Eukaryotic translation initiation factor 3 subunit A (APZ42_032404) in Daphnia magna

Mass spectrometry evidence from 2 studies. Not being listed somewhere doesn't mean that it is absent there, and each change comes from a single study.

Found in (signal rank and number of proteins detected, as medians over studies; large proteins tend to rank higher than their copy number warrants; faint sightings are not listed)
  gut; #560 of 5000 (1 study)
  whole organism; #410 of 2300 (1 study)
  whole body; #770 of 4400 (1 study)